**Proteasome subunit beta type-7 (Psmb7), Mus musculus [P70195] (entries 1 to 227 of 454)**

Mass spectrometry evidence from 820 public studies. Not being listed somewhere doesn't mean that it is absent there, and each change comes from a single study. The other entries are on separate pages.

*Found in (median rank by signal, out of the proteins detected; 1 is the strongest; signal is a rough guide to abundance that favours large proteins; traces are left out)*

midbrain: no. 240 of 5100 (1 study)
activated splenocytes: no. 250 of 5000 (1 study)
granulosa cells: no. 220 of 3200 (1 study)
embryonic cerebral cortex: no. 310 of 6200 (2 studies, 250 to 380)
sperm: no. 310 of 4200 (3 studies, 190 to 980)
large intestine: no. 440 of 7300 (1 study)
gonadal adipose tissue: no. 420 of 6400 (1 study)
pluripotent stem cells: no. 460 of 7000 (1 study)
IMG microglial cells: no. 500 of 7700 (2 studies, 480 to 520)
leukemia stem cells: no. 450 of 6100 (2 studies, 390 to 510)
cultured hippocampal neurons: no. 390 of 4400 (1 study)
cortical cultures: no. 390 of 4200 (1 study)
nucleus pulposus: no. 400 of 4300 (1 study)
C2C12 myoblasts: no. 260 of 1700 (1 study)
blood progenitor cells: no. 590 of 8300 (1 study)
tenocytes: no. 530 of 6200 (1 study)
paw skin: no. 570 of 6900 (2 studies, 470 to 680)
pancreatic cancer organoids: no. 500 of 5100 (1 study)
round spermatids: no. 560 of 6100 (2 studies, 500 to 620)
posterior presomitic mesoderm: no. 620 of 7400 (1 study)
inhibitory forebrain neurons: no. 440 of 3800 (1 study)
BV-2 cells: no. 560 of 6000 (5 studies, 440 to 620)
pancreatic cancer cells: no. 610 of 7100 (1 study)
cortical cultures (Mus musculus with Human alphaherpesvirus 1): no. 470 of 4100 (1 study)
somites: no. 640 of 7500 (1 study)
small intestine: no. 580 of 6000 (2 studies, 520 to 640)
forebrain excitatory neurons: no. 530 of 4700 (1 study)
anterior presomitic mesoderm: no. 680 of 7500 (1 study)
primary neurons: no. 760 of 9200 (1 study)
hippocampal neurons: no. 680 of 7300 (2 studies, 520 to 840)
stomach: no. 720 of 7700 (3 studies, 380 to 1900)
lens fiber cells: no. 400 of 2300 (1 study)
thymus: no. 730 of 7800 (3 studies, 650 to 1100)
cecal submucosal edema: no. 380 of 2100 (1 study)
cortical neurons (Mus musculus with West Nile virus): no. 580 of 4800 (1 study)
pancreatic epithelial cells: no. 630 of 5400 (1 study)
MEF cells: no. 620 of 5100 (1 study)
GT1-7 cells: no. 530 of 3700 (1 study)
preCFU-E bone marrow progenitors: no. 580 of 4400 (1 study)
small cell lung cancer cells: no. 660 of 5700 (1 study)
peripheral nerve: no. 470 of 2900 (1 study)
cultured microglia: no. 730 of 7000 (1 study)
gastruloids: no. 620 of 5000 (1 study)
visceral adipose tissue: no. 690 of 6300 (2 studies, 490 to 900)
bEnd.3 cells: no. 640 of 5300 (2 studies, 600 to 680)
spinal cord neural stem cells: no. 640 of 5400 (1 study)
cortical neurons: no. 610 of 4900 (9 studies, middle half 470 to 680)
J774A.1 cells: no. 690 of 5900 (1 study)
spermatocytes: no. 740 of 7000 (1 study)
peritoneal mast cells: no. 620 of 4700 (1 study)
neural progenitor cells: no. 630 of 4600 (2 studies, 540 to 720)
LM3 cells: no. 700 of 5800 (1 study)
C2C12 cells: no. 720 of 6100 (2 studies, 450 to 1000)
head: no. 710 of 5800 (1 study)
cancer-associated fibroblasts: no. 700 of 5500 (1 study)
thoracic aorta: no. 840 of 7900 (1 study)
RAW264.7 cells: no. 670 of 5100 (4 studies, 540 to 1000)
saliva: no. 500 of 2700 (1 study)
neocortex: no. 680 of 5100 (1 study)
BMA3.1A7 cells: no. 730 of 5500 (1 study)
immortalized bone marrow-derived macrophages: no. 650 of 4400 (5 studies, 210 to 1000)
lens: no. 550 of 3100 (2 studies, 540 to 550)
E0771 cells: no. 770 of 6000 (1 study)
MPC3 cells: no. 500 of 2500 (1 study)
NIH-3T3 cells: no. 650 of 4300 (9 studies, middle half 530 to 930)
RIL-175 cells: no. 440 of 1900 (1 study)
bone marrow inflammatory monocytes: no. 820 of 6700 (1 study)
NSC-34 cells: no. 810 of 6300 (1 study)
preosteoclasts: no. 770 of 5600 (1 study)
spermatogonia: no. 800 of 5900 (2 studies, 630 to 960)
subcutaneous adipose tissue: no. 820 of 6200 (2 studies, 610 to 1000)
immortalized macrophages: no. 730 of 4900 (1 study)
preMegE bone marrow progenitors: no. 680 of 4200 (1 study)
hepatoma cells: no. 990 of 8600 (1 study)
testis: no. 800 of 5500 (8 studies, middle half 630 to 1000)
cortex: no. 690 of 4200 (3 studies, 680 to 1100)
CLU177 cells: no. 690 of 4100 (1 study)
rectus femoris muscle: no. 560 of 2700 (1 study)
CD4+ T cells: no. 840 of 6100 (9 studies, middle half 600 to 1500)
ovary: no. 900 of 6900 (2 studies, 760 to 1000)
CD8+ T cells: no. 880 of 6500 (15 studies, middle half 760 to 1200)
gonadal white adipocytes: no. 960 of 7600 (1 study)
sciatic nerve: no. 820 of 5500 (6 studies, 550 to 1700)
jejunum: no. 810 of 5400 (3 studies, 370 to 1600)
embryonic fibroblasts: no. 780 of 5000 (25 studies, middle half 640 to 880)
lineage-negative bone marrow cells: no. 710 of 4000 (1 study)
neuroblastoma tumor: no. 1000 of 8200 (2 studies, 660 to 1400)
Ba/F3 cells: no. 790 of 4900 (3 studies, 600 to 970)
brainstem: no. 800 of 5000 (2 studies, 660 to 930)
Hoxb8 progenitor cells: no. 780 of 4800 (1 study)
prostate: no. 630 of 3100 (2 studies, 430 to 820)
embryonic stem cells: no. 800 of 4900 (26 studies, middle half 620 to 1100)
microglia: no. 850 of 5600 (10 studies, middle half 720 to 1200)
Hepa 1-6 cells: no. 890 of 6100 (2 studies, 420 to 1400)
monocytic MDSCs: no. 490 of 1900 (1 study)
dorsal root ganglion: no. 1000 of 7900 (3 studies, 760 to 2500)
kidney tubules: no. 890 of 6100 (2 studies, 760 to 1000)
B16 cells: no. 870 of 5600 (1 study)
N9 microglia: no. 920 of 6300 (1 study)
pericytes: no. 820 of 5000 (1 study)
bone marrow-derived macrophages (Mus musculus with Mycobacterium avium): no. 540 of 2100 (1 study)
hematopoietic progenitor cells: no. 940 of 6600 (1 study)
Hoxb8-FL cells: no. 600 of 2600 (1 study)
kidney medullary cells: no. 770 of 4200 (1 study)
subcutaneous white adipose tissue: no. 930 of 6100 (3 studies, 560 to 1600)
striatum: no. 860 of 5100 (9 studies, middle half 760 to 1400)
cortico-hippocampal neurons: no. 740 of 3800 (1 study)
T cells: no. 860 of 5100 (4 studies, 760 to 2200)
muscle stem cells: no. 930 of 5900 (2 studies, 610 to 1200)
Pfa1 cells: no. 780 of 4100 (1 study)
Neuro-2a cells: no. 880 of 5200 (4 studies, 680 to 2200)
peritoneal macrophages: no. 1000 of 6800 (1 study)
left atrium: no. 900 of 5300 (2 studies, 690 to 1100)
blood basophils: no. 760 of 3700 (1 study)
olfactory bulb: no. 750 of 3600 (3 studies, 650 to 1500)
MutuDC cells: no. 1000 of 6400 (1 study)
epididymal white adipose tissue: no. 870 of 4800 (5 studies, 640 to 1100)
pancreatic beta cells: no. 660 of 2700 (2 studies, 300 to 1000)
right atrium: no. 940 of 5500 (2 studies, 730 to 1200)
pancreas: no. 1100 of 7000 (3 studies, 940 to 1400)
aorta: no. 810 of 4000 (4 studies, 660 to 2600)
retinal progenitor cells: no. 900 of 4700 (1 study)
calvarial osteoblasts: no. 910 of 4800 (1 study)
thalamus: no. 1200 of 8800 (1 study)
flexor digitorum brevis muscle: no. 540 of 1700 (1 study)
glomeruli: no. 1300 of 9700 (1 study)
lung neutrophils: no. 830 of 4000 (2 studies, 790 to 880)
mIMCD-3 cells: no. 950 of 5100 (2 studies, 760 to 1100)
natural killer cells: no. 900 of 4600 (2 studies, 840 to 970)
C2C12 myotubes: no. 820 of 3700 (4 studies, 680 to 2100)
spleen: no. 1100 of 6300 (12 studies, middle half 930 to 1300)
γδT17 cells: no. 1100 of 6100 (1 study)
pancreatic islets: no. 1000 of 5700 (6 studies, 650 to 2200)
cortical projection neurons: no. 520 of 1400 (1 study)
iKras PDAC cells: no. 990 of 5100 (1 study)
lung fibroblasts: no. 1200 of 7100 (1 study)
forearm bone: no. 1100 of 6400 (1 study)
CGR8 cells: no. 1100 of 6000 (1 study)
forepaw: no. 830 of 3500 (1 study)
adipose tissue: no. 1100 of 6500 (1 study)
liver: no. 960 of 4500 (93 studies, middle half 730 to 1300)
Hoxb8-derived macrophages: no. 1000 of 5100 (2 studies, 930 to 1100)
ascites: no. 550 of 1500 (2 studies, 380 to 710)
pelvis: no. 1100 of 6100 (1 study)
primary myoblasts: no. 1000 of 5000 (2 studies, 840 to 1200)
synovial fluid: no. 640 of 2000 (1 study)
kidney glomerulus: no. 1400 of 8800 (1 study)
diaphragm: no. 1100 of 6100 (1 study)
bone marrow-derived macrophages: no. 960 of 4300 (12 studies, middle half 800 to 1000)
extensor digitorum longus muscle: no. 850 of 3400 (2 studies, 590 to 1100)
LSK hematopoietic stem and progenitor cells: no. 570 of 1500 (1 study)
oocytes: no. 880 of 3600 (5 studies, 290 to 2000)
frontal cortex: no. 960 of 4200 (3 studies, 720 to 2000)
RAW264.7 cells (Mus musculus with Streptococcus suis): no. 780 of 2800 (1 study)
macrophages: no. 1100 of 5500 (2 studies)
intestine: no. 1200 of 6000 (4 studies, 530 to 1600)
bronchoalveolar lavage fluid: no. 650 of 1900 (2 studies, 210 to 1100)
muscle-tendon junction: no. 880 of 3400 (1 study)
intestinal organoids: no. 1000 of 4600 (3 studies, 850 to 1100)
embryo head: no. 1300 of 7400 (1 study)
intestinal epithelial cells: no. 1300 of 7300 (1 study)
Th17 cells: no. 1000 of 4600 (2 studies, 840 to 1200)
cortical GFP-negative cells: no. 960 of 3900 (2 studies, 740 to 1200)
cytotoxic T cells: no. 1200 of 6600 (5 studies, 890 to 1500)
cortical astrocytes: no. 950 of 3900 (2 studies, 820 to 1100)
B cells: no. 1200 of 6000 (3 studies, 810 to 1500)
spinal cord macrophages: no. 1400 of 8400 (1 study)
skin fibroblasts: no. 1100 of 5400 (1 study)
circle of Willis: no. 970 of 4000 (1 study)
reprogrammed hepatocytes: no. 960 of 3800 (1 study)
kidney: no. 1100 of 5100 (24 studies, middle half 880 to 1400)
bone marrow monocytes: no. 990 of 4100 (1 study)
peritoneal exudate cells: no. 1100 of 4700 (1 study)
embryo: no. 1100 of 5400 (2 studies, 790 to 1500)
liver sinusoidal endothelial cells: no. 1300 of 6500 (1 study)
blastocyst: no. 1000 of 4200 (5 studies, 770 to 2600)
brown adipose tissue: no. 960 of 3800 (12 studies, middle half 930 to 1100)
skin: no. 800 of 2600 (4 studies, 520 to 1200)
cerebellum: no. 950 of 3600 (11 studies, middle half 870 to 1300)
cecum: no. 1000 of 4200 (1 study)
skeletal muscle: no. 900 of 3300 (15 studies, middle half 800 to 1200)
AML12 cells: no. 1000 of 4100 (3 studies, 840 to 1900)
fetal liver HSPCs: no. 970 of 3800 (1 study)
calvaria: no. 1100 of 4600 (1 study)
osteoclasts: no. 940 of 3400 (1 study)
naive CD8+ T cells: no. 1100 of 4700 (2 studies)
lung: no. 1200 of 5400 (20 studies, middle half 760 to 2000)
pre-B cells: no. 890 of 3000 (2 studies, 850 to 920)
oocytes and preimplantation embryos: no. 830 of 2600 (1 study)
femur: no. 990 of 3700 (2 studies, 710 to 1300)
skeletal muscle fibers: no. 660 of 1700 (2 studies, 640 to 690)
Y1 cells: no. 960 of 3400 (1 study)
AML cells: no. 1200 of 5600 (1 study)
LLC cells: no. 1200 of 5500 (1 study)
mammary tumor cells: no. 870 of 2800 (2 studies, 740 to 1000)
medial prefrontal cortex: no. 820 of 2400 (1 study)
superior mesenteric artery: no. 820 of 2400 (1 study)
blood plasma: no. 490 of 840 (7 studies, 250 to 750)
soleus muscle: no. 1100 of 4200 (7 studies, 570 to 1400)
gastrocnemius muscle: no. 980 of 3400 (5 studies, 520 to 2600)
heart left ventricle: no. 1000 of 3500 (6 studies, 520 to 2500)
left ventricle: no. 1200 of 4700 (6 studies, 690 to 1600)
bone marrow neutrophils: no. 1100 of 4000 (3 studies, 580 to 2200)
splenic red pulp macrophages: no. 1400 of 6400 (1 study)
bone marrow: no. 1100 of 4400 (4 studies, 620 to 1400)
lymph node T cells: no. 1400 of 7000 (1 study)
tendon: no. 1000 of 3600 (1 study)
blood serum: no. 490 of 790 (2 studies, 250 to 720)
bone marrow stromal cells: no. 490 of 800 (1 study)
alveolar macrophages: no. 1100 of 4000 (1 study)
fibroblasts: no. 1400 of 6400 (2 studies, 900 to 1900)
distal colon: no. 1300 of 6000 (1 study)
back skin dermis: no. 760 of 1900 (1 study)
pulmonary artery smooth muscle cells: no. 820 of 2200 (1 study)
proximal colon: no. 1400 of 5900 (1 study)
muscle: no. 1000 of 3500 (2 studies, 750 to 1300)
submandibular gland: no. 1100 of 3900 (1 study)
dentate gyrus granule cell layer: no. 1100 of 3700 (1 study)
cerebral cortex: no. 1200 of 4800 (14 studies, middle half 960 to 1800)
activated B cells: no. 1600 of 7800 (2 studies, 1100 to 2100)
right ventricle: no. 1200 of 4800 (4 studies, 720 to 1600)
triceps brachii muscle: no. 810 of 2000 (1 study)
B16-F10 cells: no. 1600 of 7400 (1 study)
liver-recruited macrophages: no. 1200 of 4600 (1 study)
retina: no. 1000 of 3100 (13 studies, middle half 780 to 1100)
back skin: no. 1100 of 3600 (1 study)
sublingual gland: no. 1100 of 3900 (1 study)